GRIA2 BioID proximity labelling in cultured mouse cortical neurons

Cultured mouse cortical neurons expressed the AMPA receptor subunit GluA2 (GRIA2) fused to the biotin ligase BioID, which biotinylates proteins close to the bait. Biotinylated proteins were captured on streptavidin and compared with a luciferase–BioID control reflecting background labelling. GluA2 assembles with other AMPA receptor subunits and auxiliary proteins to mediate fast excitatory synaptic transmission.

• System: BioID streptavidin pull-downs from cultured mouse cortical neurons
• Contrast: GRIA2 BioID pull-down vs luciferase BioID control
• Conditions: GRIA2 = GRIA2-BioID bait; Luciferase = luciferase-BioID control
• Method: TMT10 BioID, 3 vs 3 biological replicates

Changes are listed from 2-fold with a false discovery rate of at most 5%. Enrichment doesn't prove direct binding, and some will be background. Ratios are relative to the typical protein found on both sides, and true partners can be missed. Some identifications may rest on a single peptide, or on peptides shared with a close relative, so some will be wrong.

Of 1379 proteins tested, 27 were enriched.

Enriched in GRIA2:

| symbol | protein | fold change | consistent replicates |
| --- | --- | --- | --- |
| Gria2 | Glutamate receptor 2 | 5.8× | 3/3 |
| Gria1 | Glutamate receptor 1 | 4.9× | 3/3 |
| Gria3 | Glutamate receptor 3 | 3.5× | 3/3 |
| Cpt1c | Palmitoyl thioesterase CPT1C | 3× | 3/3 |
| Elfn1 | Protein ELFN1 | 2.7× | 3/3 |
| Tmx4 | Thioredoxin-related transmembrane protein 4 | 2.6× | 3/3 |
| Ncs1 | Neuronal calcium sensor 1 | 2.6× | 3/3 |
| Vezt | Vezatin | 2.6× | 3/3 |
| Vapa | Vesicle-associated membrane protein-associated protein A | 2.6× | 3/3 |
| Prkar1b | cAMP-dependent protein kinase type I-beta regulatory subunit | 2.5× | 3/3 |
| Wfs1 | Wolframin | 2.4× | 3/3 |
| Micu1 | Calcium uptake protein 1, mitochondrial | 2.4× | 3/3 |
| Shisa9 | Protein shisa-9 | 2.4× | 3/3 |
| Rrbp1 | Ribosome-binding protein 1 | 2.3× | 3/3 |
| Grin1 | Glutamate receptor ionotropic, NMDA 1 | 2.3× | 3/3 |
| Cacng2 | Voltage-dependent calcium channel gamma-2 subunit | 2.3× | 3/3 |
| Rtn4 | Reticulon-4 | 2.3× | 3/3 |
| Acbd5 | Acyl-CoA-binding domain-containing protein 5 | 2.2× | 3/3 |
| Lnpk | Endoplasmic reticulum junction formation protein lunapark | 2.1× | 3/3 |
| Srpra | Signal recognition particle receptor subunit alpha | 2.1× | 3/3 |
| Atp13a1 | Endoplasmic reticulum transmembrane helix translocase | 2.1× | 3/3 |
| Ptpn2 | Tyrosine-protein phosphatase non-receptor type 2 | 2.1× | 3/3 |
| Ankle2 | Ankyrin repeat and LEM domain-containing protein 2 | 2.1× | 3/3 |
| Gabra1 | Gamma-aminobutyric acid receptor subunit alpha-1 | 2.1× | 3/3 |
| Arfgap1 | ADP-ribosylation factor GTPase-activating protein 1 | 2× | 3/3 |
| Kcnq5 | Potassium voltage-gated channel subfamily KQT member 5 | 2× | 3/3 |
| Slitrk5 | SLIT and NTRK-like protein 5 | 2× | 3/3 |

The other AMPA receptor subunits Gria1 and Gria3 and the auxiliary protein CPT1C are among the strongest hits, and known auxiliary proteins such as the TARP Cacng2 and Shisa9 are also enriched. Many endoplasmic reticulum proteins (Rtn4, Vapa, Rrbp1, Srpra, Lnpk) are also enriched, consistent with labelling of receptors during biosynthesis and ER export as well as at the surface.